Ighv6-6 Immunoglobulin heavy variable 6-6, Mus musculus

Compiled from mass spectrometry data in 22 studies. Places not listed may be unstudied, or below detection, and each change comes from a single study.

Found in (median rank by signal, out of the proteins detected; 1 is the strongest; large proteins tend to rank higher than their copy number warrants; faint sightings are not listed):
bloodstream-form parasites (Trypanosoma brucei brucei with Mus musculus) — rank 180 of 5300 (1 study)
blood plasma — rank 150 of 440 (7 studies, 130 to 400)
cerebrospinal fluid — rank 400 of 1900 (4 studies, 290 to 1300)
feces (microbial community with Mus musculus) — rank 200 of 310 (1 study)
blood plasma (Mus musculus with Candida albicans) — rank 240 of 450 (1 study)
synovial fluid — rank 610 of 2000 (1 study)
thoracic aorta — rank 3100 of 7900 (1 study)
kidney glomerulus — rank 3500 of 8800 (1 study)
heart — rank 3000 of 5500 (3 studies, 3000 to 4500)
intestine — rank 4000 of 8000 (1 study)
spleen — rank 4200 of 8500 (2 studies, 3000 to 5500)
lung — rank 3600 of 6000 (2 studies, 2500 to 4700)
glomerulus — rank 4400 of 6300 (1 study)
colon — rank 5000 of 7500 (1 study)

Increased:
high-fat diet vs chow diet, both without exercise [blood plasma of male C57BL/6J mice]: 1.9x (n=11)
12 days after Trypanosoma brucei brucei infection vs before infection, in control Black mice [blood plasma of C57BL/6 (Black) mice]: 24x (n=3)
12 days after Trypanosoma brucei brucei infection vs before infection, in haptoglobin-knockout mice [blood plasma of haptoglobin-knockout mice]: 43x (n=3)

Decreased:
treated vs untreated [proximal colon of mice]: 1.6x (n=8)